## XP_013834519.2, importin-7 isoform X1, Sus scrofa

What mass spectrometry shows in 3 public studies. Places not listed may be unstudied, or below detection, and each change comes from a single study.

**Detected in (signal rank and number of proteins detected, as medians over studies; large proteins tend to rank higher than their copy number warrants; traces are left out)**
muscle satellite cells	#590 of 2700 (1 study)
skeletal muscle (thigh)	#760 of 1700 (1 study)
skeletal muscle (upper arm)	#840 of 1600 (1 study)
skeletal muscle	#890 of 1800 (2 studies, 730 to 1000)
heart	#1100 of 1700 (1 study)